Title: Caenorhabditis elegans Microtubule-associated protein homolog maph-1.1 (maph-1.1)

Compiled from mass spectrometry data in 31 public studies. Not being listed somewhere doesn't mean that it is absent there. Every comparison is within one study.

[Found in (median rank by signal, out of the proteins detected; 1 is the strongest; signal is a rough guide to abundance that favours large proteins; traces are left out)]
- whole animal	no. 550 of 4700 (4 studies, 390 to 880)
- whole body	no. 620 of 5100 (9 studies, middle half 460 to 860)
- dauer larva	no. 540 of 3100 (1 study)
- whole organism	no. 680 of 4100 (6 studies, 530 to 1100)
- L4 larva	no. 710 of 3800 (2 studies, 680 to 740)
- young adult	no. 820 of 4900 (3 studies, 610 to 1000)
- larva	no. 730 of 3300 (1 study)
- adult worm	no. 840 of 2100 (1 study)
- intestine	no. 910 of 2100 (1 study)
- gravid adult	no. 1200 of 3400 (1 study)
- whole worm	no. 820 of 1400 (1 study)
- gonad	no. 1600 of 2700 (1 study)

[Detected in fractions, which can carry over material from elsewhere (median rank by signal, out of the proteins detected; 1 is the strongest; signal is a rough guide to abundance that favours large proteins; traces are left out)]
- whole-animal lysate, insoluble fraction	no. 340 of 2700 (1 study)
- whole-animal lysate, soluble fraction	no. 420 of 4000 (1 study)
- whole animal, insoluble fraction	no. 750 of 3900 (1 study)
- L4 larva, mitochondria	no. 1700 of 5900 (1 study)

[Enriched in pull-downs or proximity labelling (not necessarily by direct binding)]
- MSTR-1::TurboID pull-down vs wild-type N2 (no TurboID) [streptavidin pull-downs from L4-stage Caenorhabditis elegans worms grown on OP50 with biotin at 25 C]: quantified only in MSTR-1 TurboID (n=3)

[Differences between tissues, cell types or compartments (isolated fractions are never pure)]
- gonad vs intestine, single-worm tissue [Caenorhabditis elegans]: 8.1-fold lower (n=6)
- gonad vs intestine, tissue pooled from five worms [Caenorhabditis elegans]: 10-fold lower (n=4)
- gonad vs intestine [Caenorhabditis elegans]: 5.8-fold lower (n=3)